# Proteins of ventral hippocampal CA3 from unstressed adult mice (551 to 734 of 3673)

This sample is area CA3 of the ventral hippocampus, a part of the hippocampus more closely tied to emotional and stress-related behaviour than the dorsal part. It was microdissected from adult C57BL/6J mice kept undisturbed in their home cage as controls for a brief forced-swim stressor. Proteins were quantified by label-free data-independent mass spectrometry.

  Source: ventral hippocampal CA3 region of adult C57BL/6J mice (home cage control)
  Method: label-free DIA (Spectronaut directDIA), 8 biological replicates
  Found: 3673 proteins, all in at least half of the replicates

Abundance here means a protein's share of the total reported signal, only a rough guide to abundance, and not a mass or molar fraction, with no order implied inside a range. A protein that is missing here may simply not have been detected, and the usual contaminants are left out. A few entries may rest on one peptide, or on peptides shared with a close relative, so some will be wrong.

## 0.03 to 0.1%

| Gene name | Protein id | Description |
| --- | --- | --- |
| Atp6v1h | Q8BVE3 | V-type proton ATPase subunit H |
| Hras | Q61411 | GTPase HRas |
| Nherf1 | P70441 | Na(+)/H(+) exchange regulatory cofactor NHE-RF1 |
| Oxr1 | Q4KMM3 | Oxidation resistance protein 1 |
| Pabpc1 | P29341 | Polyadenylate-binding protein 1 |
| Pdia6 | Q922R8 | Protein disulfide-isomerase A6 |
| Pgrmc1 | O55022 | Membrane-associated progesterone receptor component 1 |
| Ube2m | P61082 | NEDD8-conjugating enzyme Ubc12 |
| Vps35 | Q9EQH3 | Vacuolar protein sorting-associated protein 35 |

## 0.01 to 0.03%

| Gene | Protein id | Description |
| --- | --- | --- |
| Abi2 | P62484 | Abl interactor 2 |
| Acp1 | Q9D358 | Low molecular weight phosphotyrosine protein phosphatase |
| Acsl6 | Q91WC3 | Long-chain-fatty-acid--CoA ligase 6 |
| Add3 | Q9QYB5 | Gamma-adducin |
| Agap3 | Q8VHH5 | Arf-GAP with GTPase, ANK repeat and PH domain-containing protein 3 |
| Aldh1l1 | Q8R0Y6 | Cytosolic 10-formyltetrahydrofolate dehydrogenase |
| Aldh6a1 | Q9EQ20 | Methylmalonate-semialdehyde/malonate-semialdehyde dehydrogenase [acylating], mitochondrial |
| Ank2 | Q8C8R3 | Ankyrin-2 |
| Ap3d1 | O54774 | AP-3 complex subunit delta-1 |
| Atp5f1e | P56382 | ATP synthase F(1) complex subunit epsilon, mitochondrial |
| Atp6v0c | P63082 | V-type proton ATPase 16 kDa proteolipid subunit c |
| Bcas1 | Q80YN3 | Breast carcinoma-amplified sequence 1 homolog |
| Bcat1 | P24288 | Branched-chain-amino-acid aminotransferase, cytosolic |
| Bsn | O88737 | Protein bassoon |
| Cap2 | Q9CYT6 | Adenylyl cyclase-associated protein 2 |
| Cct7 | P80313 | T-complex protein 1 subunit eta |
| Cd47 | Q61735 | Leukocyte surface antigen CD47 |
| Cdipt | Q8VDP6 | CDP-diacylglycerol--inositol 3-phosphatidyltransferase |
| Cep250 | Q60952 | Centrosome-associated protein CEP250 |
| Coro1c | Q9WUM4 | Coronin-1C |
| Cpe | Q00493 | Carboxypeptidase E |
| Cplx1 | P63040 | Complexin-1 |
| Cpne4 | Q8BLR2 | Copine-4 |
| Csrp1 | P97315 | Cysteine and glycine-rich protein 1 |
| Cyb5b | Q9CQX2 | Cytochrome b5 type B |
| Dctn2 | Q99KJ8 | Dynactin subunit 2 |
| Ddah1 | Q9CWS0 | N(G),N(G)-dimethylarginine dimethylaminohydrolase 1 |
| Ddost | O54734 | Dolichyl-diphosphooligosaccharide--protein glycosyltransferase 48 kDa subunit |
| Dgkb | Q6NS52 | Diacylglycerol kinase beta |
| Diras2 | Q5PR73 | GTP-binding protein Di-Ras2 |
| Dlg4 | Q62108 | Disks large homolog 4 |
| Dnm1l | Q8K1M6 | Dynamin-1-like protein |
| Dnm3 | Q8BZ98 | Dynamin-3 |
| Dnpep | Q9Z2W0 | Aspartyl aminopeptidase |
| Dpysl5 | Q9EQF6 | Dihydropyrimidinase-related protein 5 |
| Eef1b | O70251 | Elongation factor 1-beta |
| Efl1 | Q8C0D5 | Elongation factor-like GTPase 1 |
| Ehd3 | Q9QXY6 | EH domain-containing protein 3 |
| Eif2s1 | Q6ZWX6 | Eukaryotic translation initiation factor 2 subunit 1 |
| Endod1 | Q8C522 | Endonuclease domain-containing 1 protein |
| Epdr1 | Q99M71 | Mammalian ependymin-related protein 1 |
| Erp29 | P57759 | Endoplasmic reticulum resident protein 29 |
| Etfdh | Q921G7 | Electron transfer flavoprotein-ubiquinone oxidoreductase, mitochondrial |
| Faah | O08914 | Fatty-acid amide hydrolase 1 |
| Fam162a | Q9D6U8 | Protein FAM162A |
| Fasn | P19096 | Fatty acid synthase |
| Fbxo2 | Q80UW2 | F-box only protein 2 |
| Flot1 | O08917 | Flotillin-1 |
| Frmpd4 | A2AFR3 | FERM and PDZ domain-containing protein 4 |
| Ganab | Q8BHN3 | Neutral alpha-glucosidase AB |
| Gars1 | Q9CZD3 | Glycine--tRNA ligase |
| Gdap1 | O88741 | Ganglioside-induced differentiation-associated protein 1 |
| Glod4 | Q9CPV4 | Glyoxalase domain-containing protein 4 |
| Gmfb | Q9CQI3 | Glia maturation factor beta |
| Gng7 | Q61016 | Guanine nucleotide-binding protein G(I)/G(S)/G(O) subunit gamma-7 |
| Gpr37l1 | Q99JG2 | G-protein coupled receptor 37-like 1 |
| Gprin1 | Q3UNH4 | G protein-regulated inducer of neurite outgrowth 1 |
| Grb2 | Q60631 | Growth factor receptor-bound protein 2 |
| Grin1 | P35438 | Glutamate receptor ionotropic, NMDA 1 |
| Gsta4 | P24472 | Glutathione S-transferase A4 |
| H1-0 | P10922 | Histone H1.0 |
| Hadha | Q8BMS1 | Trifunctional enzyme subunit alpha, mitochondrial |
| Hapln4 | Q80WM4 | Hyaluronan and proteoglycan link protein 4 |
| Hdhd2 | Q3UGR5 | Haloacid dehalogenase-like hydrolase domain-containing protein 2 |
| Hnrnpl | Q8R081 | Heterogeneous nuclear ribonucleoprotein L |
| Hnrnpm | Q9D0E1 | Heterogeneous nuclear ribonucleoprotein M |
| Iqsec1 | Q8R0S2 | IQ motif and SEC7 domain-containing protein 1 |
| Ivd | Q9JHI5 | Isovaleryl-CoA dehydrogenase, mitochondrial |
| Kcnab2 | P62482 | Voltage-gated potassium channel subunit beta-2 |
| Lancl1 | O89112 | Glutathione S-transferase LANCL1 |
| Letm1 | Q9Z2I0 | Mitochondrial proton/calcium exchanger protein |
| Lin7a | Q8JZS0 | Protein lin-7 homolog A |
| Lta4h | P24527 | Leukotriene A-4 hydrolase |
| Lxn | P70202 | Latexin |
| Maoa | Q64133 | Amine oxidase [flavin-containing] A |
| Mapk3 | Q63844 | Mitogen-activated protein kinase 3 |
| Mcu | Q3UMR5 | Calcium uniporter protein, mitochondrial |
| Mgll | O35678 | Monoglyceride lipase |
| Mtch2 | Q791V5 | Mitochondrial carrier homolog 2 |
| Ndrg3 | Q9QYF9 | Protein NDRG3 |
| Ndrg4 | Q8BTG7 | Protein NDRG4 |
| Ndufa2 | Q9CQ75 | NADH dehydrogenase [ubiquinone] 1 alpha subcomplex subunit 2 |
| Ndufb1 | P0DN34 | NADH dehydrogenase [ubiquinone] 1 beta subcomplex subunit 1 |
| Ndufb7 | Q9CR61 | NADH dehydrogenase [ubiquinone] 1 beta subcomplex subunit 7 |
| Ndufb8 | Q9D6J5 | NADH dehydrogenase [ubiquinone] 1 beta subcomplex subunit 8, mitochondrial |
| Ndufb9 | Q9CQJ8 | NADH dehydrogenase [ubiquinone] 1 beta subcomplex subunit 9 |
| Necab2 | Q91ZP9 | N-terminal EF-hand calcium-binding protein 2 |
| Nptxr | Q99J85 | Neuronal pentraxin receptor |
| Nrcam | Q810U4 | Neuronal cell adhesion molecule |
| Nudt3 | Q9JI46 | Diphosphoinositol polyphosphate phosphohydrolase 1 |
| Oat | P29758 | Ornithine aminotransferase, mitochondrial |
| Ola1 | Q9CZ30 | Obg-like ATPase 1 |
| Opa1 | P58281 | Dynamin-like GTPase OPA1, mitochondrial |
| Pafah1b1 | P63005 | Platelet-activating factor acetylhydrolase IB subunit beta |
| Pak1 | O88643 | Serine/threonine-protein kinase PAK 1 |
| Pals2 | Q9JLB0 | Protein PALS2 |
| Pcca | Q91ZA3 | Propionyl-CoA carboxylase alpha chain, mitochondrial |
| Pccb | Q99MN9 | Propionyl-CoA carboxylase beta chain, mitochondrial |
| Pck2 | Q8BH04 | Phosphoenolpyruvate carboxykinase [GTP], mitochondrial |
| Pdxk | Q8K183 | Pyridoxal kinase |
| Pea15 | Q62048 | Astrocytic phosphoprotein PEA-15 |
| Phyhip | Q8K0S0 | Phytanoyl-CoA hydroxylase-interacting protein |
| Plcd1 | Q8R3B1 | 1-phosphatidylinositol 4,5-bisphosphate phosphodiesterase delta-1 |
| Plpp3 | Q99JY8 | Phospholipid phosphatase 3 |
| Por | P37040 | NADPH--cytochrome P450 reductase |
| Ppa1 | Q9D819 | Inorganic pyrophosphatase |
| Ppme1 | Q8BVQ5 | Protein phosphatase methylesterase 1 |
| Ppp1ca | P62137 | Serine/threonine-protein phosphatase PP1-alpha catalytic subunit |
| Ppp1cc | P63087 | Serine/threonine-protein phosphatase PP1-gamma catalytic subunit |
| Ppp1r9b | Q6R891 | Neurabin-2 |
| Ppp2r2a | Q6P1F6 | Serine/threonine-protein phosphatase 2A 55 kDa regulatory subunit B alpha isoform |
| Prkce | P16054 | Protein kinase C epsilon type |
| Prrt1 | O35449 | Proline-rich transmembrane protein 1 |
| Prxl2a | Q9CYH2 | Peroxiredoxin-like 2A |
| Psma2 | P49722 | Proteasome subunit alpha type-2 |
| Psma3 | O70435 | Proteasome subunit alpha type-3 |
| Psma6 | Q9QUM9 | Proteasome subunit alpha type-6 |
| Psmb2 | Q9R1P3 | Proteasome subunit beta type-2 |
| Ptk2b | Q9QVP9 | Protein-tyrosine kinase 2-beta |
| Rab18 | P35293 | Ras-related protein Rab-18 |
| Rab2a | P53994 | Ras-related protein Rab-2A |
| Rab3c | P62823 | Ras-related protein Rab-3C |
| Rabggta | Q9JHK4 | Geranylgeranyl transferase type-2 subunit alpha |
| Rala | P63321 | Ras-related protein Ral-A |
| Rap2b | P61226 | Ras-related protein Rap-2b |
| Rapgef2 | Q8CHG7 | Rap guanine nucleotide exchange factor 2 |
| Reps1 | O54916 | RalBP1-associated Eps domain-containing protein 1 |
| Rhoa | Q9QUI0 | Transforming protein RhoA |
| Rph3a | P47708 | Rabphilin-3A |
| Rpl10a | P53026 | Large ribosomal subunit protein uL1 |
| Rpl11 | Q9CXW4 | Large ribosomal subunit protein uL5 |
| Rpl13a | P19253 | Large ribosomal subunit protein uL13 |
| Rpl14 | Q9CR57 | Large ribosomal subunit protein eL14 |
| Rpl18a | P62717 | Large ribosomal subunit protein eL20 |
| Rpl23 | P62830 | Large ribosomal subunit protein uL14 |
| Rpl23a | P62751 | Large ribosomal subunit protein uL23 |
| Rpl24 | Q8BP67 | Large ribosomal subunit protein eL24 |
| Rpl27 | P61358 | Large ribosomal subunit protein eL27 |
| Rpl3 | P27659 | Large ribosomal subunit protein uL3 |
| Rpl30 | P62889 | Large ribosomal subunit protein eL30 |
| Rplp0 | P14869 | Large ribosomal subunit protein uL10 |
| Rplp1 | P47955 | Large ribosomal subunit protein P1 |
| Rplp2 | P99027 | Large ribosomal subunit protein P2 |
| Rps11 | P62281 | Small ribosomal subunit protein uS17 |
| Rps16 | P14131 | Small ribosomal subunit protein uS9 |
| Rps19 | Q9CZX8 | Small ribosomal subunit protein eS19 |
| Rps3a | P97351 | Small ribosomal subunit protein eS1 |
| Rps5 | P97461 | Small ribosomal subunit protein uS7 |
| Sacs | Q9JLC8 | Sacsin |
| Sccpdh | Q8R127 | Saccharopine dehydrogenase-like oxidoreductase |
| Septin8 | Q8CHH9 | Septin-8 |
| Sgip1 | Q8VD37 | SH3-containing GRB2-like protein 3-interacting protein 1 |
| Sgta | Q8BJU0 | Small glutamine-rich tetratricopeptide repeat-containing protein alpha |
| Slc25a13 | Q9QXX4 | Electrogenic aspartate/glutamate antiporter SLC25A13, mitochondrial |
| Slc2a1 | P17809 | Solute carrier family 2, facilitated glucose transporter member 1 |
| Slc8a1 | P70414 | Sodium/calcium exchanger 1 |
| Snph | Q80U23 | Syntaphilin |
| Snrpg | P62309 | Small nuclear ribonucleoprotein G |
| Snx12 | O70493 | Sorting nexin-12 |
| Spr | Q64105 | Sepiapterin reductase |
| Srsf1 | Q6PDM2 | Serine/arginine-rich splicing factor 1 |
| Tmed10 | Q9D1D4 | Transmembrane emp24 domain-containing protein 10 |
| Tom1l2 | Q5SRX1 | TOM1-like protein 2 |
| Tpp2 | Q64514 | Tripeptidyl-peptidase 2 |
| Tpt1 | P63028 | Translationally-controlled tumor protein |
| Tuba8 | Q9JJZ2 | Tubulin alpha-8 chain |
| Twf1 | Q91YR1 | Twinfilin-1 |
| Ugp2 | Q91ZJ5 | UTP--glucose-1-phosphate uridylyltransferase |
| Vat1 | Q62465 | Synaptic vesicle membrane protein VAT-1 homolog |
| Vcan | Q62059 | Versican core protein |
| Wasl | Q91YD9 | Actin nucleation-promoting factor WASL |
| Wdr47 | Q8CGF6 | WD repeat-containing protein 47 |
| Wipf3 | P0C7L0 | WAS/WASL-interacting protein family member 3 |
| Xpnpep1 | Q6P1B1 | Xaa-Pro aminopeptidase 1 |
| Yars1 | Q91WQ3 | Tyrosine--tRNA ligase, cytoplasmic |